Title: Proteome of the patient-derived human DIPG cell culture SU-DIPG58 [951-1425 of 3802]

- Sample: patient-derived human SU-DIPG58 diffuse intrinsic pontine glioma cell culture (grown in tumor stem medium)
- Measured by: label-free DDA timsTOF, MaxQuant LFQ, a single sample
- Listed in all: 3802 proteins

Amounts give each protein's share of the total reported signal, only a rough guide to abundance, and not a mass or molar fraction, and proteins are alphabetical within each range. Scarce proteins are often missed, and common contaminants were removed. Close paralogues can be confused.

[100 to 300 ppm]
Alpha-2-macroglobulin (A2M); Alpha-aminoadipic semialdehyde synthase, mitochondrial (AASS); ATP-binding cassette sub-family D member 3 (ABCD3); ATP-binding cassette sub-family F member 1 (ABCF1); Costars family protein ABRACL (ABRACL); Complex I assembly factor ACAD9, mitochondrial (ACAD9); Short-chain specific acyl-CoA dehydrogenase, mitochondrial (ACADS); Golgi resident protein GCP60 (ACBD3); Cytoplasmic aconitate hydratase (ACO1); Acyl-coenzyme A thioesterase 9, mitochondrial (ACOT9); Low molecular weight phosphotyrosine protein phosphatase (ACP1); Actin-like protein 6A (ACTL6A); Adhesion G-protein coupled receptor G1 (ADGRG1); Proteasomal ubiquitin receptor ADRM1 (ADRM1); Adenylosuccinate synthetase isozyme 2 (ADSS2); N(4)-(beta-N-acetylglucosaminyl)-L-asparaginase (AGA); Aminoacyl tRNA synthase complex-interacting multifunctional protein 1 (AIMP1); Aldo-keto reductase family 1 member C2 (AKR1C2); AMP deaminase 2 (AMPD2); Annexin A11 (ANXA11); AP-2 complex subunit beta (AP2B1); Acylamino-acid-releasing enzyme (APEH).
Apoptosis inhibitor 5 (API5); Apolipoprotein E (APOE); MICOS complex subunit MIC27 (APOOL); ADP-ribosylation factor 6 (ARF6); Rho guanine nucleotide exchange factor 7 (ARHGEF7); ADP-ribosylation factor-like protein 8A (ARL8A); Armadillo repeat-containing protein 1 (ARMC1); Armadillo repeat-containing protein 10 (ARMC10); Actin-related protein 2/3 complex subunit 1B (ARPC1B); Actin-related protein 2/3 complex subunit 2 (ARPC2); Arylsulfatase A (ARSA); Asparagine synthetase [glutamine-hydrolyzing] (ASNS); Atlastin-3 (ATL3); Plasma membrane calcium-transporting ATPase 4 (ATP2B4); ATP synthase F(0) complex subunit e, mitochondrial (ATP5ME); V-type proton ATPase subunit B, brain isoform (ATP6V1B2); Ataxin-2-like protein (ATXN2L); BRISC and BRCA1-A complex member 2 (BABAM2); BPTF-associated chromatin complex component 1 (BACC1); Large proline-rich protein BAG6 (BAG6); Barrier-to-autointegration factor (BANF1); Apoptosis regulator BAX (BAX).
B-cell receptor-associated protein 31 (BCAP31); Cholinesterase (BCHE); Mitochondrial chaperone BCS1 (BCS1L); 3'(2'),5'-bisphosphate nucleotidase 1 (BPNT1); Bromodomain-containing protein 8 (BRD8); Transcription factor BTF3 (BTF3); Mitotic checkpoint protein BUB3 (BUB3); Caldesmon (CALD1); Calpain-1 catalytic subunit (CAPN1); Calpain-2 catalytic subunit (CAPN2); Calpain small subunit 1 (CAPNS1); F-actin-capping protein subunit alpha-2 (CAPZA2); Histone-arginine methyltransferase CARM1 (CARM1); Serine/threonine-protein kinase MRCK alpha (CDC42BPA); CDP-diacylglycerol--inositol 3-phosphatidyltransferase (CDIPT); CDK5 regulatory subunit-associated protein 3 (CDK5RAP3); Cofilin-2 (CFL2); ATP-dependent Clp protease proteolytic subunit, mitochondrial (CLPP); N-acylneuraminate cytidylyltransferase (CMAS); CCHC-type zinc finger nucleic acid binding protein (CNBP); 2',3'-cyclic-nucleotide 3'-phosphodiesterase (CNP); Collagen alpha-3(IX) chain (COL9A3).
Coatomer subunit beta' (COPB2); Coatomer subunit gamma-2 (COPG2); COP9 signalosome complex subunit 2 (COPS2); COP9 signalosome complex subunit 3 (COPS3); COP9 signalosome complex subunit 4 (COPS4); NADPH-dependent 3-demethoxyubiquinone 3-hydroxylase, mitochondrial (COQ7); Coactosin-like protein (COTL1); Cytochrome c oxidase subunit 5A, mitochondrial (COX5A); Oxygen-dependent coproporphyrinogen-III oxidase, mitochondrial (CPOX); Carnitine O-palmitoyltransferase 1, liver isoform (CPT1A); Crk-like protein (CRKL); Casein kinase I isoform alpha (CSNK1A1); Casein kinase II subunit alpha (CSNK2A1/CSNK2A3); Casein kinase II subunit beta (CSNK2B); C-terminal-binding protein 1 (CTBP1); Catenin alpha-1 (CTNNA1); Beta-catenin-like protein 1 (CTNNBL1); CTP synthase 1 (CTPS1); Cullin-3 (CUL3); Cullin-4A (CUL4A); Cytoplasmic FMR1-interacting protein 1 (CYFIP1); Lanosterol 14-alpha demethylase (CYP51A1).
CYFIP-related Rac1 interactor B (CYRIB); Small ribosomal subunit protein mS29 (DAP3); Aspartate--tRNA ligase, mitochondrial (DARS2); Acyl-CoA-binding protein (DBI); Lipoamide acyltransferase component of branched-chain alpha-keto acid dehydrogenase complex, mitochondrial (DBT); Deoxycytidylate deaminase (DCTD); Dynactin subunit 2 (DCTN2); DNA damage-binding protein 1 (DDB1); Nucleolar RNA helicase 2 (DDX21); ATP-dependent RNA helicase DDX24 (DDX24); ATP-dependent RNA helicase DDX3X (DDX3X); 2-oxoadipate dehydrogenase complex component E1 (DHTKD1); H/ACA ribonucleoprotein complex subunit DKC1 (DKC1); DnaJ homolog subfamily A member 1 (DNAJA1); Deoxyribonuclease-2-alpha (DNASE2); Dynamin-2 (DNM2); Aspartyl aminopeptidase (DNPEP); Dolichol-phosphate mannosyltransferase subunit 1 (DPM1); Protein C-mannosyl-transferase DPY19L1 (DPY19L1); Developmentally-regulated GTP-binding protein 1 (DRG1); Destrin (DSTN); Deoxyuridine 5'-triphosphate nucleotidohydrolase, mitochondrial (DUT).
Dynein light chain 1, cytoplasmic (DYNLL1); Nondiscriminating glutamyl-tRNA synthetase EARS2, mitochondrial (EARS2); Enhancer of mRNA-decapping protein 4 (EDC4); EGF-like repeat and discoidin I-like domain-containing protein 3 (EDIL3); Eukaryotic translation elongation factor 1 epsilon-1 (EEF1E1); 116 kDa U5 small nuclear ribonucleoprotein component (EFTUD2); Eukaryotic translation initiation factor 2 subunit 2 (EIF2S2); Eukaryotic translation initiation factor 2 subunit 3 (EIF2S3/EIF2S3B); Eukaryotic translation initiation factor 3 subunit K (EIF3K); Eukaryotic initiation factor 4A-II (EIF4A2); Eukaryotic translation initiation factor 4 gamma 2 (EIF4G2); Eukaryotic translation initiation factor 5B (EIF5B); Eukaryotic translation initiation factor 6 (EIF6); Protein enabled homolog (ENAH); Endonuclease domain-containing 1 protein (ENDOD1); Gamma-enolase (ENO2); Band 4.1-like protein 2 (EPB41L2); Endoplasmic reticulum aminopeptidase 1 (ERAP1); Endoplasmic reticulum-Golgi intermediate compartment protein 1 (ERGIC1); Endoplasmic reticulum-Golgi intermediate compartment protein 2 (ERGIC2); Eukaryotic peptide chain release factor subunit 1 (ETF1); Fumarylacetoacetase (FAH).
Oxaloacetate tautomerase FAHD2A, mitochondrial (FAHD2A); Protein FAM234A (FAM234A); Ubiquitin-like FUBI-ribosomal protein eS30 fusion protein (FAU); rRNA 2'-O-methyltransferase fibrillarin (FBL); Fibulin-2 (FBLN2); Pre-mRNA 3'-end-processing factor FIP1 (FIP1L1); Mitochondrial fission 1 protein (FIS1); Peptidyl-prolyl cis-trans isomerase FKBP2 (FKBP2); Protein flightless-1 homolog (FLII); Flotillin-1 (FLOT1); Flotillin-2 (FLOT2); Formin-like protein 2 (FMNL2); Forkhead box protein K1 (FOXK1); Far upstream element-binding protein 3 (FUBP3); RNA-binding protein FXR1 (FXR1); Ras GTPase-activating protein-binding protein 2 (G3BP2); Large ribosomal subunit protein mL64 (GADD45GIP1); Transcriptional repressor p66-beta (GATAD2B); 1,4-alpha-glucan-branching enzyme (GBE1); Stalled ribosome sensor GCN1 (GCN1); Beta-galactosidase (GLB1); Glutaredoxin-3 (GLRX3).
Glutaminase kidney isoform, mitochondrial (GLS); Guanine nucleotide-binding protein G(I)/G(S)/G(T) subunit beta-2 (GNB2); Glucosamine-6-phosphate deaminase 1 (GNPDA1); Glucosamine 6-phosphate N-acetyltransferase (GNPNAT1); Golgi integral membrane protein 4 (GOLIM4); Golgi reassembly-stacking protein 2 (GORASP2); Aspartate aminotransferase, cytoplasmic (GOT1); GPI-anchor transamidase component GPAA1 (GPAA1); COP9 signalosome complex subunit 1 (GPS1); GrpE protein homolog 1, mitochondrial (GRPEL1); Eukaryotic peptide chain release factor GTP-binding subunit ERF3A (GSPT1); Glutathione S-transferase kappa 1 (GSTK1); Glutathione S-transferase Mu 3 (GSTM3); General transcription factor 3C polypeptide 1 (GTF3C1); Glycogenin-1 (GYG1); Histone H1.2 (H1-2); Histone H1.3 (H1-3); Histone acetyltransferase type B catalytic subunit (HAT1); Host cell factor 1 (HCFC1); Adenosine 5'-monophosphoramidase HINT2 (HINT2); Porphobilinogen deaminase (HMBS); Hydroxymethylglutaryl-CoA lyase, mitochondrial (HMGCL).
Non-histone chromosomal protein HMG-17 (HMGN2); Heme oxygenase 2 (HMOX2); Heterogeneous nuclear ribonucleoprotein A0 (HNRNPA0); Heterogeneous nuclear ribonucleoprotein H2 (HNRNPH2); Heterogeneous nuclear ribonucleoprotein U-like protein 1 (HNRNPUL1); Hippocalcin-like protein 1 (HPCAL1); Peroxisomal multifunctional enzyme type 2 (HSD17B4); Hydroxysteroid dehydrogenase-like protein 2 (HSDL2); Heat shock 70 kDa protein 4L (HSPA4L); Basement membrane-specific heparan sulfate proteoglycan core protein (HSPG2); Heat shock protein 105 kDa (HSPH1); Serine protease HTRA1 (HTRA1); E3 ubiquitin-protein ligase HUWE1 (HUWE1); Isopentenyl-diphosphate Delta-isomerase 1 (IDI1); Alpha-L-iduronidase (IDUA); Insulin-like growth factor-binding protein 2 (IGFBP2); Insulin-like growth factor-binding protein 5 (IGFBP5); Inverted formin-2 (INF2); Importin-4 (IPO4); Importin-9 (IPO9); Probable E3 ubiquitin-protein ligase IRF2BPL (IRF2BPL); Isochorismatase domain-containing protein 2 (ISOC2).
Inositol-3-phosphate synthase 1 (ISYNA1); Integrin beta-5 (ITGB5); Inositol 1,4,5-trisphosphate-gated calcium channel ITPR2 (ITPR2); Jupiter microtubule associated homolog 1 (JPT1); Lysine--tRNA ligase (KARS1); L-2-hydroxyglutarate dehydrogenase, mitochondrial (L2HGDH); Ragulator complex protein LAMTOR1 (LAMTOR1); Leucine--tRNA ligase, mitochondrial (LARS2); Lipid droplet-associated hydrolase (LDAH); Legumain (LGMN); LIM domain and actin-binding protein 1 (LIMA1); Vesicular integral-membrane protein VIP36 (LMAN2); Alpha-2-macroglobulin receptor-associated protein (LRPAP1); Leucine-rich repeat-containing protein 47 (LRRC47); Limbic system-associated membrane protein (LSAMP); U6 snRNA-associated Sm-like protein LSm6 (LSM6); Lanosterol synthase (LSS); Leukotriene A-4 hydrolase (LTA4H); Acyl-protein thioesterase 1 (LYPLA1); Lysosomal alpha-mannosidase (MAN2B1); Amine oxidase [flavin-containing] A (MAOA); Amine oxidase [flavin-containing] B (MAOB).
Microtubule-associated protein 2 (MAP2); Dual specificity mitogen-activated protein kinase kinase 1 (MAP2K1); Mitogen-activated protein kinase 1 (MAPK1); S-adenosylmethionine synthase isoform type-2 (MAT2A); Methionine adenosyltransferase 2 subunit beta (MAT2B); Methylcrotonoyl-CoA carboxylase subunit alpha, mitochondrial (MCCC1); DNA replication licensing factor MCM2 (MCM2); DNA replication licensing factor MCM3 (MCM3); DNA replication licensing factor MCM4 (MCM4); DNA replication licensing factor MCM6 (MCM6); 7SK snRNA methylphosphate capping enzyme (MEPCE); LRP chaperone MESD (MESD); Major facilitator superfamily domain-containing protein 10 (MFSD10); Multiple inositol polyphosphate phosphatase 1 (MINPP1); ER membrane protein complex subunit 5 (MMGT1); MOB kinase activator 1A (MOB1A); Mitochondrial pyruvate carrier 2 (MPC2); Mannose-P-dolichol utilization defect 1 protein (MPDU1); 3-mercaptopyruvate sulfurtransferase (MPST); Large ribosomal subunit protein bL12m (MRPL12); Large ribosomal subunit protein uL15m (MRPL15); Large ribosomal subunit protein bL28m (MRPL28).
Large ribosomal subunit protein mL38 (MRPL38); Large ribosomal subunit protein mL39 (MRPL39); Large ribosomal subunit protein uL4m (MRPL4); Large ribosomal subunit protein uL29m (MRPL47); Small ribosomal subunit protein mS27 (MRPS27); Large ribosomal subunit protein mL65 (MRPS30); Small ribosomal subunit protein mS35 (MRPS35); Small ribosomal subunit protein uS5m (MRPS5); Small ribosomal subunit protein uS9m (MRPS9); NADH-ubiquinone oxidoreductase chain 5 (MT-ND5); S-methyl-5'-thioadenosine phosphorylase (MTAP); Mitochondrial carrier homolog 1 (MTCH1); Protein LYRIC (MTDH); Mitochondrial fission process protein 1 (MTFP1); Bifunctional methylenetetrahydrofolate dehydrogenase/cyclohydrolase, mitochondrial (MTHFD2); Myotrophin (MTPN); Myeloid-associated differentiation marker (MYADM); Myb-binding protein 1A (MYBBP1A); Myeloid-derived growth factor (MYDGF); N-acetylneuraminate-9-phosphate synthase (NANS); Nuclear autoantigenic sperm protein (NASP); NADH dehydrogenase [ubiquinone] 1 alpha subcomplex subunit 1 (NDUFA1).
NADH dehydrogenase [ubiquinone] 1 alpha subcomplex subunit 2 (NDUFA2); NADH dehydrogenase [ubiquinone] 1 alpha subcomplex subunit 5 (NDUFA5); NADH dehydrogenase [ubiquinone] 1 alpha subcomplex subunit 6 (NDUFA6); NADH dehydrogenase [ubiquinone] 1 alpha subcomplex assembly factor 4 (NDUFAF4); Protein arginine methyltransferase NDUFAF7, mitochondrial (NDUFAF7); NADH dehydrogenase [ubiquinone] 1 beta subcomplex subunit 3 (NDUFB3); NADH dehydrogenase [ubiquinone] 1 beta subcomplex subunit 5, mitochondrial (NDUFB5); NADH dehydrogenase [ubiquinone] 1 beta subcomplex subunit 6 (NDUFB6); NADH dehydrogenase [ubiquinone] 1 beta subcomplex subunit 8, mitochondrial (NDUFB8); Negative elongation factor B (NELFB); Nestin (NES); NHL repeat-containing protein 2 (NHLRC2); 60S ribosome subunit biogenesis protein NIP7 homolog (NIP7); Omega-amidase NIT2 (NIT2); Neurolysin, mitochondrial (NLN); Glycylpeptide N-tetradecanoyltransferase 1 (NMT1); Puromycin-sensitive aminopeptidase (NPEPPS); 5'-nucleotidase (NT5E); N-terminal Xaa-Pro-Lys N-methyltransferase 1 (NTMT1); Nucleobindin-2 (NUCB2); Nuclear mitotic apparatus protein 1 (NUMA1); Nuclear pore complex protein Nup133 (NUP133).
Nuclear pore complex protein Nup155 (NUP155); Nuclear pore complex protein Nup205 (NUP205); Nuclear pore complex protein Nup214 (NUP214); Nucleoporin p54 (NUP54); Nuclear pore complex protein Nup98-Nup96 (NUP98); Prolyl 4-hydroxylase subunit alpha-2 (P4HA2); Polyadenylate-binding protein 4 (PABPC4); Polyadenylate-binding protein 2 (PABPN1); Platelet-activating factor acetylhydrolase IB subunit alpha1 (PAFAH1B3); Mitochondrial import inner membrane translocase subunit TIM16 (PAM16); Bifunctional 3'-phosphoadenosine 5'-phosphosulfate synthase 2 (PAPSS2); Protein-L-isoaspartate(D-aspartate) O-methyltransferase (PCMT1); PEST proteolytic signal-containing nuclear protein (PCNP); Choline-phosphate cytidylyltransferase A (PCYT1A); 28 kDa heat- and acid-stable phosphoprotein (PDAP1); Programmed cell death protein 4 (PDCD4); Programmed cell death 6-interacting protein (PDCD6IP); Protein disulfide-isomerase A5 (PDIA5); [Pyruvate dehydrogenase (acetyl-transferring)] kinase isozyme 3, mitochondrial (PDK3); PDZ and LIM domain protein 5 (PDLIM5); Pyruvate dehydrogenase phosphatase regulatory subunit, mitochondrial (PDPR); Profilin-2 (PFN2).
Phosphopentomutase (PGM2); Phosphatidylinositol-binding clathrin assembly protein (PICALM); GPI ethanolamine phosphate transferase 3, catalytic subunit (PIGO); Pirin (PIR); Phosphatidylinositol transfer protein beta isoform (PITPNB); Procollagen-lysine,2-oxoglutarate 5-dioxygenase 2 (PLOD2); Myelin proteolipid protein (PLP1); Pyridoxal phosphate homeostasis protein (PLPBP); Plastin-3 (PLS3); Mitochondrial-processing peptidase subunit beta (PMPCB); Polyribonucleotide nucleotidyltransferase 1, mitochondrial (PNPT1); GDP-fucose protein O-fucosyltransferase 2 (POFUT2); Polymerase delta-interacting protein 3 (POLDIP3); DNA-directed RNA polymerases I, II, and III subunit RPABC3 (POLR2H); NADPH--cytochrome P450 reductase (POR); Peptidyl-prolyl cis-trans isomerase F, mitochondrial (PPIF); Protein phosphatase 1F (PPM1F); Serine/threonine-protein phosphatase 2A 55 kDa regulatory subunit B alpha isoform (PPP2R2A); Prolyl endopeptidase (PREP); cAMP-dependent protein kinase catalytic subunit beta (PRKACB); cAMP-dependent protein kinase type I-alpha regulatory subunit (PRKAR1A); cAMP-dependent protein kinase type II-alpha regulatory subunit (PRKAR2A).
Protein kinase C alpha type (PRKCA); Protein arginine N-methyltransferase 1 (PRMT1); Protein arginine N-methyltransferase 5 (PRMT5); U4/U6 small nuclear ribonucleoprotein Prp4 (PRPF4); Pre-mRNA-processing factor 6 (PRPF6); Ribose-phosphate pyrophosphokinase 2 (PRPS2); Phosphoribosyl pyrophosphate synthase-associated protein 2 (PRPSAP2); Phosphoserine aminotransferase (PSAT1); 26S proteasome regulatory subunit 8 (PSMC5); 26S proteasome non-ATPase regulatory subunit 12 (PSMD12); 26S proteasome non-ATPase regulatory subunit 13 (PSMD13); 26S proteasome non-ATPase regulatory subunit 14 (PSMD14); 26S proteasome non-ATPase regulatory subunit 4 (PSMD4); 26S proteasome non-ATPase regulatory subunit 5 (PSMD5); 26S proteasome non-ATPase regulatory subunit 8 (PSMD8); Proteasome activator complex subunit 3 (PSME3); Phosphatidylserine synthase 1 (PTDSS1); Prostaglandin E synthase 2 (PTGES2); Serine/threonine-protein phosphatase 2A activator (PTPA); Peptidyl-tRNA hydrolase 2, mitochondrial (PTRH2); Glutamine--tRNA ligase (QARS1); Ras-related protein Rab-5A (RAB5A).
Ras-related protein Rab-5B (RAB5B); Rab-like protein 6 (RABL6); Ran-specific GTPase-activating protein (RANBP1); E3 SUMO-protein ligase RanBP2 (RANBP2); Histone-binding protein RBBP7 (RBBP7); RNA-binding protein 14 (RBM14); RNA-binding protein 4 (RBM4); RNA-binding protein 8A (RBM8A); RNA-binding motif protein, X chromosome (RBMX); Reticulocalbin-2 (RCN2); Reticulocalbin-3 (RCN3); Retinol dehydrogenase 11 (RDH11); ATP-dependent DNA helicase Q1 (RECQL); Receptor expression-enhancing protein 5 (REEP5); Rhomboid domain-containing protein 2 (RHBDD2); GTP-binding protein Rheb (RHEB); Mitochondrial Rho GTPase 2 (RHOT2); Serine/threonine-protein kinase RIO1 (RIOK1); Aminopeptidase B (RNPEP); Replication protein A 70 kDa DNA-binding subunit (RPA1); Large ribosomal subunit protein eL31 (RPL31); Putative ribosomal protein eL39-like 5 (RPL39P5/RPL39).
Regulation of nuclear pre-mRNA domain-containing protein 1B (RPRD1B); Small ribosomal subunit protein uS14 (RPS29); Ribosomal protein S6 kinase alpha-3 (RPS6KA3); Ribosomal L1 domain-containing protein 1 (RSL1D1); Reticulon-3 (RTN3); RUS family member 1 (RUSF1); Protein S100-A13 (S100A13); SUMO-activating enzyme subunit 1 (SAE1); Scaffold attachment factor B1 (SAFB); Small COPII coat GTPase SAR1A (SAR1A); Serine--tRNA ligase, cytoplasmic (SARS1); Protein SCO1 homolog, mitochondrial (SCO1); Sterol carrier protein 2 (SCP2); Stromal cell-derived factor 2 (SDF2); Protein SEC13 homolog (SEC13); Protein transport protein Sec24C (SEC24C); Protein transport protein Sec61 subunit alpha isoform 1 (SEC61A1); Methanethiol oxidase (SELENBP1); Serpin B6 (SERPINB6); Splicing factor 3A subunit 2 (SF3A2); Endophilin-A2 (SH3GL1); Mitochondrial dicarboxylate carrier (SLC25A10).
Mitochondrial glutamate carrier 1 (SLC25A22); Solute carrier family 2, facilitated glucose transporter member 3 (SLC2A3/SLC2A14); SWI/SNF-related matrix-associated actin-dependent regulator of chromatin subfamily A member 4 (SMARCA4); U1 small nuclear ribonucleoprotein C (SNRPC); Small nuclear ribonucleoprotein Sm D1 (SNRPD1); NHP2-like protein 1 (SNU13); Sorting nexin-1 (SNX1); Extracellular superoxide dismutase [Cu-Zn] (SOD3); Transcription factor SOX-2 (SOX2); C-Jun-amino-terminal kinase-interacting protein 4 (SPAG9); SPARC (SPARC); Signal peptidase complex subunit 2 (SPCS2); Spectrin alpha chain, non-erythrocytic 1 (SPTAN1); Spectrin beta chain, non-erythrocytic 1 (SPTBN1); Signal recognition particle subunit SRP54 (SRP54); Signal recognition particle subunit SRP68 (SRP68); Signal recognition particle subunit SRP72 (SRP72); Serine/arginine-rich splicing factor 11 (SRSF11); Serine/arginine-rich splicing factor 7 (SRSF7); Serine/arginine-rich splicing factor 9 (SRSF9); Signal transducer and activator of transcription 3 (STAT3); Serine-threonine kinase receptor-associated protein (STRAP).
Activated RNA polymerase II transcriptional coactivator p15 (SUB1); SUN domain-containing protein 2 (SUN2); TATA-binding protein-associated factor 2N (TAF15); Tapasin (TAPBP); Threonine--tRNA ligase, mitochondrial (TARS2); F-box-like/WD repeat-containing protein TBL1XR1 (TBL1XR1); Transcription factor A, mitochondrial (TFAM); Thymocyte nuclear protein 1 (THYN1); Nucleolysin TIAR (TIAL1); Mitochondrial import inner membrane translocase subunit TIM44 (TIMM44); TIP41-like protein (TIPRL); Triokinase/FMN cyclase (TKFC); Transmembrane 9 superfamily member 3 (TM9SF3); Transmembrane emp24 domain-containing protein 1 (TMED1); Transmembrane emp24 domain-containing protein 4 (TMED4); Transmembrane emp24 domain-containing protein 7 (TMED7); Transmembrane protein 126A (TMEM126A); Transmembrane protein 245 (TMEM245); Mechanosensitive cation channel TMEM63A (TMEM63A); Thiol S-methyltransferase TMT1A (TMT1A); Thiol S-methyltransferase TMT1B (TMT1B); Transportin-1 (TNPO1).
Mitochondrial import receptor subunit TOM22 homolog (TOMM22); Trophoblast glycoprotein (TPBG); Tumor protein D54 (TPD52L2); Tropomyosin beta chain (TPM2); Transformer-2 protein homolog beta (TRA2B); Multifunctional methyltransferase subunit TRM112-like protein (TRMT112); Tubulin alpha-1C chain (TUBA1C); Tubulin beta-6 chain (TUBB6); Thioredoxin domain-containing protein 17 (TXNDC17); Thioredoxin reductase 1, cytoplasmic (TXNRD1); Thioredoxin reductase 2, mitochondrial (TXNRD2); Splicing factor U2AF 65 kDa subunit (U2AF2); UDP-N-acetylhexosamine pyrophosphorylase (UAP1); SUMO-activating enzyme subunit 2 (UBA2); Ubiquitin-conjugating enzyme E2 D3 (UBE2D3/UBE2D2); Ubiquitin-conjugating enzyme E2 N (UBE2N); Ubiquilin-2 (UBQLN2); UBX domain-containing protein 4 (UBXN4); UBX domain-containing protein 7 (UBXN7); Ubiquitin recognition factor in ER-associated degradation protein 1 (UFD1); E3 UFM1-protein ligase 1 (UFL1); Cytochrome b-c1 complex subunit 9 (UQCR10).
General vesicular transport factor p115 (USO1); Ubiquitin carboxyl-terminal hydrolase 14 (USP14); Ubiquitin carboxyl-terminal hydrolase 5 (USP5); Vesicle-associated membrane protein-associated protein B/C (VAPB); Vitamin K epoxide reductase complex subunit 1-like protein 1 (VKORC1L1); Vacuolar protein sorting-associated protein 29 (VPS29); Vacuolar protein sorting-associated protein 35 (VPS35); WD repeat-containing protein 82 (WDR82); Xaa-Pro aminopeptidase 1 (XPNPEP1); Exportin-7 (XPO7); Exportin-T (XPOT); 14-3-3 protein eta (YWHAH); Zinc finger CCCH domain-containing protein 15 (ZC3H15).